Title: TG 17:0_34:3

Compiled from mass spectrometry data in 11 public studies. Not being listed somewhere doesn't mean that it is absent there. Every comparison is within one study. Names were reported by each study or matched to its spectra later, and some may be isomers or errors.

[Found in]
blood plasma (Homo sapiens)  4 studies
blood serum (Homo sapiens)  1 study
umbilical cord blood plasma (Homo sapiens)  1 study
MCF-7 cells (Homo sapiens)  1 study
T-47D cells (Homo sapiens)  1 study
A549 cells (Homo sapiens)  1 study
blood plasma (Mus musculus)  1 study
liver (Mus musculus)  1 study

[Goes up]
plasma of mice bearing A375 human melanoma xenografts; LCT-MCT ketogenic diet vs control diet: 1.6-fold (n=10)
plasma of mice bearing WM3000 human melanoma xenografts; long-chain triglyceride ketogenic diet vs control diet: 2.5-fold (n=12)
plasma of mice bearing WM3000 human melanoma xenografts; LCT-MCT ketogenic diet vs control diet: 2.4-fold (n=12)
plasma of mice bearing WM47 human melanoma xenografts; long-chain triglyceride ketogenic diet vs control diet: 1.7-fold (n=7)
plasma of mice bearing WM47 human melanoma xenografts; LCT-MCT ketogenic diet vs control diet: 1.7-fold (n=7)
bone marrow-derived macrophages from male C57BL/6J mice; TLR2 ligand (48 h) vs no ligand, both preloaded with acetylated LDL: 1.8-fold (n=4)
bone marrow-derived macrophages from male C57BL/6J mice; TLR3 ligand (48 h) vs no ligand, both preloaded with acetylated LDL: 4.6-fold (n=4)
bone marrow-derived macrophages from male C57BL/6J mice; TLR4 ligand (48 h) vs no ligand, both preloaded with acetylated LDL: 15-fold (n=4)
bone marrow-derived macrophages from male C57BL/6J mice; TLR7 ligand (48 h) vs no ligand, both preloaded with acetylated LDL: 8.7-fold (n=4)
bone marrow-derived macrophages from male C57BL/6J mice; TLR9 ligand (48 h) vs no ligand, both preloaded with acetylated LDL: 2.7-fold (n=4)
human MCF-7 breast cancer cells; giredestrant plus palbociclib (7 days) vs DMSO: 2.4-fold (n=4)